Title: Saccharomyces cerevisiae PRC1 Carboxypeptidase Y [P00729]

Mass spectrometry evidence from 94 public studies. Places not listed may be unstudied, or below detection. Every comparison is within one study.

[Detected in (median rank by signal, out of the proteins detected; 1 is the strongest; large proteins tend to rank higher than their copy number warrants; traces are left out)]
* colonies [rank 470 of 2500 (1 study)]
* meiotic cells [rank 610 of 2600 (1 study)]
* cultured cells [rank 760 of 3000 (83 studies, middle half 530 to 980)]

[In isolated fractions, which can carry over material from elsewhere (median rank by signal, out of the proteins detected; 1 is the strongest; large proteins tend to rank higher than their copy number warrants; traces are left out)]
* cultured cells, vacuoles [rank 95 of 1600 (4 studies, 8 to 180)]
* cultured cells, 6,000 g pellet [rank 530 of 4000 (1 study)]
* cultured cells, vacuolar membrane [rank 490 of 2600 (1 study)]
* cultured cells, soluble fraction [rank 510 of 2700 (1 study)]
* cultured cells, 12,000 g pellet [rank 590 of 3600 (1 study)]
* cultured cells, 24,000 g pellet [rank 600 of 3400 (1 study)]
* cultured cells, 78,000 g pellet [rank 590 of 2800 (1 study)]
* cultured cells, 1,000 g pellet [rank 700 of 3900 (1 study)]
* cultured cells, cytosol [rank 670 of 2600 (1 study)]
* cultured cells, mitochondria [rank 780 of 2800 (1 study)]
* cultured cells, 3,000 g pellet [rank 930 of 3900 (1 study)]

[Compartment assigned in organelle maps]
* vacuole [yeast cells]

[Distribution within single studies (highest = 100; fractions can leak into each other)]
* fractions of cultured cells: ER membranes, Rtn1 immunoisolation 100, whole 65, crude membranes 36, carbonate-washed membranes 17
* fractions of cultured cells: 50 kDa filter retentate 100, 100 kDa filter retentate 52, 30 kDa filter retentate 4

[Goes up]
* wild-type Saccharomyces cerevisiae cells grown in SCD medium; tunicamycin (4 h) vs untreated: 4.2-fold (n=4)
* wild-type Saccharomyces cerevisiae cells grown in SCD medium; tunicamycin (4 h) vs untreated, in rpn4 deletion cells: 2.6-fold (n=4)
* BY4741 yeast cells; NatB catalytic subunit (naa20) knockout vs wild type, both in synthetic complete medium at 30 °C: 2-fold (n=4)
* whole-cell extracts of Saccharomyces cerevisiae cells sorted by replicative age; replicatively aged vs young cells, both in normal 2% dextrose: 3-fold (n=3)
* diploid SK1 budding yeast cells; 5 h vs 0 h in sporulation medium: 1.7-fold (n=3)
* diploid SK1 budding yeast cells; 10 h vs 0 h in sporulation medium: 2.5-fold (n=3)
* Saccharomyces cerevisiae BY4741 cells grown in YPD; 41°C for 4 h vs 25°C, in wild-type: 1.5-fold (n=3)
* whole-cell homogenate of Saccharomyces cerevisiae (strain SSY122) cells grown in SCD medium; 8 mM DTT (2 h) vs untreated: 2.1-fold (n=3)
* whole-cell homogenate of Saccharomyces cerevisiae (strain SSY122) cells grown in SCD medium; 2 ug/ml tunicamycin (3 h) vs untreated: 2.8-fold (n=3)
* Saccharomyces cerevisiae cells; ethanol vs glucose as carbon source, wild type: 2.9-fold (n=4)
* haploid Saccharomyces cerevisiae cells grown in SCD medium; prior heat shock vs no heat shock, 1 h glucose starvation: 2.5-fold (n=4)

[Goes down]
* Saccharomyces cerevisiae cells; 2 h recovery vs YPE growth, wild type: 1.9-fold (n=3)
* vacuoles isolated from Saccharomyces cerevisiae cells; vps1 deletion vs wild type: 4.4-fold (n=3)